# Drosophila melanogaster DNA mismatch repair protein spellchecker 1 (spel1) [P43248]

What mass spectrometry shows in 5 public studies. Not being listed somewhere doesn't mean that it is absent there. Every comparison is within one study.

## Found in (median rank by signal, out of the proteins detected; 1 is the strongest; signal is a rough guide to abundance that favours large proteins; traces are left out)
preblastoderm embryo extract | #340 of 2500 (1 study)
embryo | #700 of 1600 (1 study)
S2R+ cells | #1200 of 4200 (1 study)
testis | #3400 of 5700 (1 study)
prepupa | #4500 of 6900 (1 study)